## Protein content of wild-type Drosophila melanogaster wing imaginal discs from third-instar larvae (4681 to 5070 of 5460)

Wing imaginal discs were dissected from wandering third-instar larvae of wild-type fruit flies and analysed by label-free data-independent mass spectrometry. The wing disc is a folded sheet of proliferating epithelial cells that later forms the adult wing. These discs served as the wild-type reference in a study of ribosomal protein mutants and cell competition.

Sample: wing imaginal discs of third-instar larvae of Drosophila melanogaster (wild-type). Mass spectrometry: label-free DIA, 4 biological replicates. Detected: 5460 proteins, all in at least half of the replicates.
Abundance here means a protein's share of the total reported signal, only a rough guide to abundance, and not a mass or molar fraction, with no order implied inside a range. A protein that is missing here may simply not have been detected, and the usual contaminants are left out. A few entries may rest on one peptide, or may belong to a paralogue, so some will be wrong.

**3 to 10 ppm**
- 7B2 – Neuroendocrine protein 7B2 [Q59E04]
- abo – Abnormal oocyte [Q9VKM4]
- Acox57D-d – Acyl-coenzyme A oxidase [Q9W2G8]
- Ada2b – Transcriptional adapter 2b [Q8I8V0]
- Alms1a – Centrosome-associated protein Alms1a [Q5BI31]
- alpha-Est7 – Carboxylic ester hydrolase [Q9VIB5]
- alphaTub84B/alphaTub84D/alphaTub85E/… – Tubulin alpha-1 chain [P06603]
- AOX2 – Aldehyde oxidase 2 [Q8IND5]
- ap – Protein apterous [P29673]
- Apc – APC-like, isoform A [Q9VAS9]
- Archease – Protein archease-like [Q9VD92]
- Arfip – Arfaptin [Q9VGQ8]
- Arfrp1 – ADP-ribosylation factor related protein 1 [Q9W389]
- ArgRS-m – arginine--tRNA ligase [Q8SXK2]
- Arip4 – Helicase ARIP4 [Q9W1A8]
- arx – Gametocyte-specific factor 1 homolog [Q8SWX0]
- Atg4b – Cysteine protease [Q9VF80]
- Atg5 – Autophagy protein 5 [Q9W3R7]
- ATP7 – P-type Cu(+) transporter [Q9VYT4]
- babo – receptor protein serine/threonine kinase [A1Z7L8]
- BcDNA:GH22993 – Elongation of very long chain fatty acids protein [A0A0B4KF65]
- BcDNA:RH08992 – RH08992p [Q8SXX0]
- Bem46 – Bem46 [O76462]
- Best1 – Bestrophin 1, isoform C [A0A0B4K651]
- Best2 – Bestrophin 2 [Q9VRW4]
- BEST:GH25016 – RE42475p [Q8SYQ4]
- BEST:LD13441 – RE38958p [Q6NR30]
- beta4GalT7 – Beta-1,4-galactosyltransferase 7 [Q9VBZ9]
- bgm – Very long-chain-fatty-acid--CoA ligase bubblegum [Q9V3S9]
- bou – UPAR/Ly6 domain-containing protein bou [Q9W3T7]
- brp – Bruchpilot, isoform J [A0A0B4K7K9]
- brun – Protein brunelleschi [Q9VIL0]
- c-SP11 – CLIP domain-containing serine protease [Q9VA44]
- C3G – Guanine nucleotide-releasing factor 2 [O77086]
- cact – NF-kappa-B inhibitor cactus [Q03017]
- Cad86C – Cadherin-86C [Q9VGW1]
- CadN2/CadN – Putative neural-cadherin 2 [Q9VJB6]
- cal1 – Chromosome alignment defect 1 [Q9VEN2]
- caly – Ubiquitin carboxyl-terminal hydrolase calypso [Q7K5N4]
- Ccdc56 – Cytochrome c oxidase assembly factor 3, mitochondrial [P0DKM0]
- CDK2AP1 – CDK2-associated protein 1, isoform B [M9PEA2]
- CG10982 – Uncharacterized protein, isoform B [Q8IQI5]
- CG11008 – Uncharacterized protein, isoform A [Q9VU16]
- CG11141 – WD repeat-containing protein CG11141 [Q6NLL1]
- CG12206 – Glutaredoxin domain-containing cysteine-rich protein CG12206 [Q9W4S1]
- CG13191 – LYR motif-containing protein 2 [Q6IGM9]
- CG13381 – GEO10739p1 [Q4V604]
- CG14803 – Protein MMS22-like [O46089]
- CG17202 – c-Myc-binding protein homolog [Q9VG76]
- CG17633 – Zinc carboxypeptidase A 1 [Q9VL86]
- CG18566 – Uncharacterized protein, isoform E [E1JHC2]
- CG2200 – Probable alpha-aspartyl dipeptidase [Q9VYH3]
- CG30291 – CDK5RAP3 protein homolog [Q95SK3]
- CG30347 – Uncharacterized protein, isoform A [A1Z7Q5]
- CG30493;CG30496;l(2)08492 – RE73310p [Q7JRC9]
- CG31554 – Uncharacterized protein, isoform G [A0A0B4KGL2]
- CG32920 – RE23139p1 [Q9VEC8]
- CG34183 – Putative RNA polymerase II subunit B1 CTD phosphatase RPAP2 homolog [A8DYY5]
- CG4766/mab-21 – Protein mab-21-like [Q9Y106]
- CG4968 – Ubiquitin thioesterase otubain-like [Q9VL00]
- CG5839 – Aminopeptidase [Q8MRN5]
- CG6136 – Copper homeostasis protein cutC homolog [Q9VF71]
- CG6982 – Uncharacterized protein, isoform D [A0A0B4LHK8]
- CG7701 – Uncharacterized protein, isoform C [A8DY97]
- CG8185 – LD40680p [Q7K4H1]
- CG8833 – G patch domain-containing protein 1 homolog [Q9VUA0]
- CG8891 – Inosine triphosphate pyrophosphatase [Q9VMW7]
- CG9801 – PP2C-like domain-containing protein CG9801 [Q0KIA2]
- CG9951 – Coiled-coil domain-containing protein 22 homolog [Q9VVB4]
- CHKov1 – CHK domain ov1 [Q107I8]
- ChT – High-affinity choline transporter 1 [Q9VE46]
- cN-IIIB – 7-methylguanosine phosphate-specific 5'-nucleotidase [Q9W197]
- Coq5 – 2-methoxy-6-polyprenyl-1,4-benzoquinol methylase, mitochondrial [Q9VYF8]
- Cpr49Ac – Cuticular protein 49Ac, isoform C [Q7JR69]
- CrebB – Cyclic AMP response element-binding protein B [Q9VWW0]
- CROT – Carnitine O-octanoyltransferase, isoform A [Q9VB02]
- crq – Protein croquemort [Q27367]
- CT19169 – GH09241p [Q961R9]
- CT34370 – LD29159p [Q9VR55]
- CT35580 – LD10349p [Q9VK28]
- cu – Nocturnin [A8JQX3]
- CycE – G1/S-specific cyclin-E [P54733]
- Cyt-b5-r – Cytochrome b5-related protein [P19967]
- da – Protein daughterless [P11420]
- DAAM – Dishevelled associated activator of morphogenesis, isoform D [M9MSM5]
- dac – Dachshund, isoform B [Q8IP19]
- dbo – Kelch-like protein diablo [Q9VUU5]
- Debcl – BG1 [Q9V9C8]
- Dgkepsilon – Diacylglycerol kinase [Q7K579]
- Dlip2 – Dorsal interacting protein 2 [Q9VN42]
- Dlish – SH3 domain-containing protein Dlish [A1ZAY1]
- Dmel\CG10211 – LD42267p [Q9VJ80]
- Dmel\CG10343 – GM16226p [Q9VJ60]
- Dmel\CG10581 – IP06402p [Q9VP84]
- Dmel\CG10657 – LD40136p [Q9VTY1]
- Dmel\CG10898 – LD28119p [Q9VGM4]
- Dmel\CG1146 – GH12037p [Q9W009]
- Dmel\CG11560 – Uncharacterized protein, isoform B [A0A0S0WNE9]
- Dmel\CG11699 – Transmembrane protein 242 [Q9VYX5]
- Dmel\CG11883 – Uncharacterized protein, isoform C [A8DY95]
- Dmel\CG12075 – LP09875p [Q9W3B8]
- Dmel\CG12081 – LD20420p [Q9W3D5]
- Dmel\CG12123 – GH02722p [Q9W3F5]
- Dmel\CG12911 – Uncharacterized protein, isoform D [A0A0B4LF44]
- Dmel\CG12948 – FI02086p [Q9VH82]
- Dmel\CG13047 – Cuticle protein 16.5 [Q9VV18]
- Dmel\CG1317 – RING-type E3 ubiquitin transferase [Q9W023]
- Dmel\CG13324 – Salivary secreted peptide [A1Z979]
- Dmel\CG13369 – Ribokinase [O77425]
- Dmel\CG1360 – RE27803p [Q6NR22]
- Dmel\CG13627 – FI21478p1 [Q8IMV7]
- Dmel\CG13807 – IP04067p [Q9W033]
- Dmel\CG13893 – RE68566p [Q8SYC4]
- Dmel\CG13896 – Uncharacterized protein, isoform E [M9PGM1]
- Dmel\CG13921 – Uncharacterized protein, isoform G [A0A4D6K3Y7]
- Dmel\CG14130 – IP06473p [Q9VTP1]
- Dmel\CG14194 – SD22372p [Q9VWK7]
- Dmel\CG14314 – AT04491p [Q9VEB7]
- Dmel\CG1441 – Fatty acyl-CoA reductase [Q7K3T3]
- Dmel\CG14419 – RH61722p [Q9W4V3]
- Dmel\CG14543 – Pre-rRNA-processing protein TSR2 homolog [Q9VBI0]
- Dmel\CG14561 – UT01525p [Q9VNW2]
- Dmel\CG14830 – FI19525p1 [Q9VS39]
- Dmel\CG14883 – FI21838p1 [Q9VEU9]
- Dmel\CG15083 – GEO08273p1 [Q7JYX3]
- Dmel\CG15107 – Regulatory protein zeste [A0A0B4KFV4]
- Dmel\CG15141 – LD24839p [Q9VJE3]
- Dmel\CG15155 – Uncharacterized protein, isoform A [Q9VJ99]
- Dmel\CG15514 – LD24318p [Q9VAF2]
- Dmel\CG15528 – IP21249p [Q9VAB0]
- Dmel\CG15879 – AB hydrolase-1 domain-containing protein [Q9W048]
- Dmel\CG16721 – LD23868p [Q9W461]
- Dmel\CG16781 – E3 ubiquitin-protein ligase MARCHF5 [M9PDP1]
- Dmel\CG17260 – LD44813p [Q9VQL2]
- Dmel\CG17754 – Kelch-like protein diablo [Q7K0L2]
- Dmel\CG17982 – FI06457p [Q9W3J6]
- Dmel\CG18081 – Zinc finger protein 706 [Q9VUU7]
- Dmel\CG18343 – GEO10360p1 [A1Z8T3]
- Dmel\CG18542 – LD18367p [Q9I7K4]
- Dmel\CG1888 – RE61424p [Q7JWH6]
- Dmel\CG2116 – LP13385p [Q9W3J9]
- Dmel\CG2202 – RE22038p [Q9VZ63]
- Dmel\CG2608 – LD19544p [Q9VIL2]
- Dmel\CG2889 – AT09679p [Q9W2U6]
- Dmel\CG31098 – CHK kinase-like domain-containing protein [Q9VBT1]
- Dmel\CG31198 – Aminopeptidase [Q8IN25]
- Dmel\CG31223 – HIT-type domain-containing protein [Q7KSA2]
- Dmel\CG32536 – LD05272p [Q9VWJ3]
- Dmel\CG32640 – J domain-containing protein [Q8I079]
- Dmel\CG33230 – MIP03820p [Q7KVB0]
- Dmel\CG34001 – Uncharacterized protein, isoform B [Q2PDX2]
- Dmel\CG34117 – Protein FMC1 homolog [Q0KI97]
- Dmel\CG34261 – Macro domain-containing protein [A8JNW5]
- Dmel\CG3842 – GH10714p [Q9W404]
- Dmel\CG3987 – GH09123p [Q9VFC9]
- Dmel\CG42354 – Uncharacterized protein, isoform F [M9PHV4]
- Dmel\CG43295 – MRN complex-interacting protein [M9NDA3]
- Dmel\CG43366 – Serpin domain-containing protein [A1Z6I3]
- Dmel\CG4553 – Neugrin [Q9VBR0]
- Dmel\CG4563 – RE01528p [Q9W171]
- Dmel\CG4880 – LD13476p [Q9VX97]
- Dmel\CG4957 – Transcriptional regulatory protein [Q9VL11]
- Dmel\CG5276 – CG5276 protein [Q9VGN8]
- Dmel\CG5326 – Elongation of very long chain fatty acids protein [Q9VCZ0]
- Dmel\CG5664 – RE31086p [Q9VP36]
- Dmel\CG5853 – FI22810p1 [Q9VL61]
- Dmel\CG6191 – Uncharacterized protein, isoform C [A0A0B4KF19]
- Dmel\CG6324 – Uncharacterized protein, isoform B [X2JF48]
- Dmel\CG6415 – Aminomethyltransferase [Q9VKR4]
- Dmel\CG6656 – GH19849p [Q9VD68]
- Dmel\CG6674 – Protein TSSC4 [Q9VT74]
- Dmel\CG7084 – RH23644p [Q9VD40]
- Dmel\CG7110 – Uncharacterized protein, isoform B [Q9VJY3]
- Dmel\CG7168 – LD28404p [Q9VEB2]
- Dmel\CG7183 – GH11784p [Q9VEB6]
- Dmel\CG7326 – E3 ubiquitin-protein ligase E3D [Q9VWP0]
- Dmel\CG7519 – RE39629p [Q9VP29]
- Dmel\CG7550 – IP10160p [Q9VSD8]
- Dmel\CG7730 – LD31138p [Q9VVD3]
- Dmel\CG7849 – IP08469p [Q29QN4]
- Dmel\CG7974 – GM02612p [Q9W0A9]
- Dmel\CG7985 – Hexosaminidase D [Q9VEB8]
- Dmel\CG8010 – LD24910p [Q9VWJ4]
- Dmel\CG9067 – Trafficking protein particle complex subunit 2-like protein [A1Z8I0]
- Dmel\CG9205 – LD10220p [Q9W0K9]
- Dmel\CG9356 – GH05665p [Q9VHE3]
- Dmel\CG9512 – GH11762p [Q9VY05]
- Dmel\CG9536 – LD47671p [Q9VMD2]
- Dmel\CG9795 – Uncharacterized protein, isoform E [Q8IPM6]
- Drep4 – DNAation factor-related protein 4 [Q9V3H0]
- dRNF34 – Uncharacterized protein, isoform A [A1Z971]
- drongo – Drongo, isoform F [E1JHR0]
- drpr – Protein draper [Q9W0A0]
- dsd – Distracted, isoform B [Q9VB20]
- Dyrk3 – Putative dual specificity tyrosine-phosphorylation-regulated kinase 3 homolog [P83102]
- E(var)3-9 – Enhancer of variegation 3-9 [Q9VHJ3]
- eap – L-aminoadipate-semialdehyde dehydrogenase-phosphopantetheinyl transferase [Q8SXB3]
- Edem1 – alpha-1,2-Mannosidase [M9PG98]
- EG:152A3.3 – EG:152A3.3 protein [O46052]
- EG:171D11.2 – LD18126p [Q8SWW9]
- EG:BACR7A4.14 – EG:BACR7A4.14 protein [Q9U1L2]
- egh – Beta-1,4-mannosyltransferase egh [O01346]
- elav – Protein elav [P16914]
- elm – Ethanol sensitive with low memory, isoform A [Q9VNF9]
- EP2317 – Uncharacterized protein, isoform A [Q9VK42]
- epsilonCOP – Coatomer subunit epsilon [Q9Y0Y5]
- Ercc1 – DNA excision repair protein ERCC-1 [Q7KMG7]
- Est-6 – Esterase-6 [P08171]
- ex – Protein expanded [Q07436]
- Fak – Focal adhesion kinase, isoform D [B7YZL9]
- Fam114A – FI01459p [Q9VF39]
- FASN2 – Fatty acid synthase 1, isoform C [M9PB21]
- Fibp – Fibp, isoform K [Q9VW45]
- fj – Extracellular serine/threonine protein kinase four-jointed [P54360]
- fng – Fringe glycosyltransferase [Q24342]
- foxo – Forkhead box protein O [Q95V55]
- frac – FI18763p1 [Q9VS89]
- Fsn – F-box/SPRY domain-containing protein 1 [Q9V6L9]
- FucTB – Alpha-(1,3)-fucosyltransferase B [Q9VLC1]
- fzr – WD repeat-containing protein 55 homolog [Q9W4H9]
- galla-1 – MIP18 family protein galla-1 [Q9V968]
- Gasz – GH09064p [Q7K5K0]
- geminin – Geminin [Q7JX41]
- Gen – Flap endonuclease GEN [Q9VRJ0]
- GlcAT-S – Galactosylgalactosylxylosylprotein 3-beta-glucuronosyltransferase S [Q9VLA1]
- Gle1 – mRNA export factor Gle1 [Q9V4W1]
- Gnpat – Dihydroxyacetone phosphate acyltransferase, isoform C [A0A0B4KHK0]
- Golgin245 – Golgin-245 [Q9W1R3]
- Gr93d – Gustatory receptor [Q8IN22]
- GramD1B – GRAM domain containing 1B, isoform E [R9PY62]
- GstD3 – Inactive glutathione S-transferase D3 [Q9VG97]
- GstT4 – GH16740p [Q8MRM0]
- GstZ1 – Probable maleylacetoacetate isomerase 1 [Q9VHD3]
- Hap40 – GH09650p [Q9VXR6]
- HERC2 – Probable E3 ubiquitin-protein ligase HERC2 [Q9VR91]
- Hipk – Homeodomain interacting protein kinase, isoform D [A0A6M3Q6U2]
- hng2 – Hinge2 [Q9VHL0]
- how – Protein held out wings [O01367]
- Hph – HIF prolyl hydroxylase, isoform C [Q8SX21]
- Hr39 – Nuclear hormone receptor FTZ-F1 beta [Q05192]
- Hs6st – Heparan-sulfate 6-O-sulfotransferase [Q9VDR6]
- Hsepi – heparosan-N-sulfate-glucuronate 5-epimerase [A1Z6M8]
- HtrA2 – Serine protease HTRA2, mitochondrial [Q9VFJ3]
- Hykk – Hydroxylysine kinase [Q9VJ68]
- hzg – Phosphatase Herzog [M9PFN0]
- I-2 – Inhibitor-2, isoform B [A8JNP7]
- Idi – isopentenyl-diphosphate Delta-isomerase [Q9VDC2]
- ImpE1 – Ecdysone-inducible gene E1, isoform A [Q7KUB3]
- Ire1 – non-specific serine/threonine protein kinase [A8JR46]
- IscU – Iron-sulfur cluster assembly enzyme IscU [Q9VHK6]
- Jhbp1 – Juvenile hormone binding protein 1 [Q9VN73]
- Jhbp7 – Juvenile hormone binding protein 7 [Q9VBV4]
- JhI-26 – Juvenile hormone-inducible protein 26 [Q7K0P0]
- Jon99Ciii/Jon99Cii – Serine protease 2 [C0HKF8]
- JTBR – DJTB-like protein [O96067]
- Kal1 – FI03681p [Q9VCC7]
- ken – Transcription factor Ken [O77459]
- KP78a – non-specific serine/threonine protein kinase [A1ZBL9]
- kraken – Probable serine hydrolase [O18391]
- l(2)k05911 – Lethal (2) k05911 [Q9VK10]
- Lamtor3 – Ragulator complex protein LAMTOR3 homolog [Q9VJD2]
- lbk – Lambik [A1ZAB1]
- Lerp – Lysosomal enzyme receptor protein, isoform E [A0A0B4KH68]
- lgs – Protein BCL9 homolog [Q961D9]
- mat1 – CDK-activating kinase assembly factor MAT1 [Q7KPG8]
- mei-S332 – Shugoshin [Q24141]
- Mgat4a – Alpha-1,3-mannosyl-glycoprotein 4-beta-N-acetylglucosaminyltransferase a, isoform A [Q9VUH4]
- miple1 – Midkine and pleiotrophin 1, isoform A [Q9W0S5]
- Mipp1 – Multiple inositol polyphosphate phosphatase 1 [Q9VV72]
- mkg-p – GH05885p [Q95U58]
- Mlh1 – Mlh1, isoform A [A1Z7C1]
- Mrp4 – Multidrug resistance protein 5, isoform E [A0A0B4KGI0]
- mRpL12 – GM03767p [Q9VSR5]
- msl-3 – Protein male-specific lethal-3 [P50536]
- mthl1 – Probable G-protein coupled receptor Mth-like 1 [Q9VXD9]
- mthl10 – Probable G-protein coupled receptor Mth-like 10 [Q9W0R5]
- mus301 – Helicase POLQ-like [Q9VSE2]
- Myt1 – Membrane-associated tyrosine- and threonine-specific cdc2-inhibitory kinase [Q9NI63]
- nab – NGFI-A-binding protein homolog [Q59E55]
- ND-ACP – Acyl carrier protein, mitochondrial [Q94519]
- ND-B12 – NADH dehydrogenase [ubiquinone] 1 beta subcomplex subunit 3 [Q9W2E8]
- ND-B14.5A – NADH dehydrogenase [ubiquinone] 1 alpha subcomplex subunit 7 [O97418]
- ND-B18 – NADH dehydrogenase [ubiquinone] 1 beta subcomplex subunit 7 [Q9VXZ0]
- Nepl15 – FI07649p [Q9VCU1]
- NijA – Ninjurin-A [Q8MPP0]
- NimB3 – GEO11169p1 [Q2PDU0]
- Nin – Ninein homolog [P11929]
- Npc2h – GEO08227p1 [Q9VA41]
- Nt5c – FI20020p1 [A1Z7V9]
- ntc – Protein nutcracker [Q8SX86]
- NUCB1 – Nucleobindin 1 [Q9VVK7]
- Ogg1 – N-glycosylase/DNA lyase [Q9V3I8]
- Oseg1 – Intraflagellar transport protein 122 homolog [Q9VSJ6]
- park – E3 ubiquitin-protein ligase parkin [Q7KTX7]
- Pex1 – Peroxisomal ATPase PEX1 [Q9VUC7]
- ph-d – Polyhomeotic distal, isoform A [Q9W523]
- phol – LD31045p [Q9VSZ3]
- Phyhd1 – Phytanoyl-CoA dioxygenase domain-containing protein 1 homolog [Q9VGY8]
- pico – LD06925p [Q9VWB7]
- plum – MIP08606p [Q9VBE5]
- Pms2 – Pms2 [A1ZA03]
- Pof – Protein painting of fourth [Q9W123]
- Polr2D – DNA-directed RNA polymerase II subunit Rpb4 [Q9VEA5]
- Pop5 – Ribonuclease P/MRP protein subunit POP5 [Q9VVE0]
- pre-mod(mdg4)-P – Pre-mod(Mdg4)-P, isoform A [A0A0B4LHE5]
- pre-mod(mdg4)-Z – Pre-mod(Mdg4)-Z [A0A0B4JCZ1]
- Psf3 – DNA replication complex GINS protein PSF3 [Q9W2V7]
- Ptp4E – protein-tyrosine-phosphatase [Q9W4F5]
- Ptpa – Serine/threonine-protein phosphatase 2A activator [Q9VQQ0]
- pwn – Pawn, isoform B [A1Z6W9]
- qm – Quemao, isoform A [Q9VS54]
- RabX6 – RabX6, isoform B [M9PE35]
- RapGAP1 – Rap GTPase activating protein 1, isoform H [A8DYW8]
- rdgBbeta – Cytoplasmic phosphatidylinositol transfer protein 1 [Q9U9P7]
- ref(2)P – Protein ref(2)P [P14199]
- RhoGAP68F – Rho GTPase-activating protein 68F [Q9VTU3]
- RhoGAP93B – Rho GTPase-activating protein 39 [Q9VDE9]
- Rhp – LD12055p [Q9XYY9]
- RNaseX25 – Ribonuclease X25 [Q9VSC3]
- Rnf220 – LD46938p [Q9VCV3]
- rnh1 – Ribonuclease H1 [Q7JY33]
- Roe1 – GrpE protein homolog, mitochondrial [P48604]
- Saf6 – SAGA factor-like TAF6 [Q9VPT4]
- Samuel – SAM-motif ubiquitously expressed punctatedly localized protein, isoform A [Q9VKL0]
- sano – Serrano, isoform F [A0A0B4LFU3]
- Sce – E3 ubiquitin-protein ligase RING1 [Q9VB08]
- SD09067p – DUF2428 domain-containing protein [Q9VB48]
- Sdr – FI18055p1 [Q9VFE2]
- sel – Protein seele [Q7JXF7]
- Sep15 – CG7484 protein [Q9VVJ7]
- Setx – Senataxin, isoform B [B7Z0D7]
- Shawn – Solute carrier family 25 protein Shawn [Q9VWG0]
- Sik3 – non-specific serine/threonine protein kinase [A1ZBC4]
- sina – E3 ubiquitin-protein ligase sina [P21461]
- Sirt2 – NAD-dependent protein deacetylase Sirt2 [Q9I7I7]
- Sirt4 – NAD-dependent protein deacylase Sirt4 [Q8IRR5]
- Slc25A46a – GH15472p [Q9VXK8]
- slim – Kelch domain-containing protein 10 homolog [A1ZB86]
- Snrk – Uncharacterized protein, isoform A [Q0E981]
- SP29 – Uncharacterized protein, isoform B [Q9VMZ3]
- spin – Protein spinster [Q9GQQ0]
- Spn42De – RE02548p [Q8SZF4]
- Sras – CAAX prenyl protease 2 [Q9U1H8]
- Ssdp – Sequence-specific single-stranded DNA-binding protein, isoform D [A0A0B4KGW6]
- Sse – separase [Q9VRN6]
- strat – Guanine nucleotide exchange factor MSS4 homolog [Q9VLP3]
- SuUR – Protein suppressor of underreplication [Q9VTE2]
- syd – JNK-interacting protein 3 [Q9GQF1]
- Syt4 – FI18813p1 [Q9U6P7]
- Syx16 – Syntaxin 16 [Q9VR90]
- T48 – GM18993p [Q9VBA5]
- Taf11 – Transcription initiation factor TFIID subunit 11 [P49906]
- tamo – Protein tamozhennic [Q9W1A4]
- Tango10 – HL07962p [Q7K187]
- Tango9 – LP09696p [Q9VGF5]
- tant – Protein tantalus [Q8T0D4]
- tay – LD22609p [Q9VXM5]
- Tcs4 – Probable tRNA N6-adenosine threonylcarbamoyltransferase, mitochondrial [Q9VWD6]
- Tdg – G/T mismatch-specific thymine DNA glycosylase [Q9V4D8]
- tea – Protein telomere ends associated [E1JH25]
- Tep1 – TEP1 protein [Q9NFV8]
- TfIIA-L – Transcription initiation factor IIA subunit 1 [P52654]
- Tmtc3 – Protein O-mannosyl-transferase Tmtc3 [Q7K4B6]
- Toll-7 – Toll-like receptor 7 [Q7KIN0]
- TpnC47D/TpnC73F – Troponin C, isoform 2 [P47948]
- tra – Female-specific protein transformer [P11596]
- Trmt112 – Multifunctional methyltransferase subunit TRM112-like protein [Q9VP65]
- Tsp – Thrombospondin, isoform A [Q9VM97]
- Tsp66E – Tetraspanin [Q9V3E5]
- Tsp97E – LD03691p [Q9VB99]
- TU37B1 – LD29741p [Q9VJ08]
- TwdlF – LD19715p [Q9VMZ5]
- Uch – Ubiquitin carboxyl-terminal hydrolase [P35122]
- Ufm1 – Ubiquitin-fold modifier 1 [A8DYH2]
- Usp15-31 – ubiquitinyl hydrolase 1 [Q9W117]
- Uvrag – UV radiation resistance-associated gene protein [Q9VK07]
- Uxs – UDP-glucuronate decarboxylase [Q9VSE8]
- Vps28 – Vacuolar protein sorting-associated protein 28 homolog [Q9V359]
- Vps60 – Charged multivesicular body protein 5 [Q9VVI9]
- Vps8 – Vacuolar protein sorting-associated protein 8 homolog [Q9VRX2]
- vvl – POU domain protein CF1A [P16241]
- wda – Protein will decrease acetylation [Q9VCN9]
- wek – Zinc finger protein weckle [Q9VJN5]
- wg – Protein wingless [P09615]
- Whamy – WHAMM and JMY related, isoform B [Q0KI93]
- Wnt5 – Protein Wnt-5 [P28466]
- xit – Probable dolichyl pyrophosphate Glc1Man9GlcNAc2 alpha-1,3-glucosyltransferase [Q9W3V8]
- yellow-d2 – RH49821p [Q9W1R0]
- yellow-e2 – Yellow-e2 [Q9VFV2]
- yem – yemanuclein [P25992]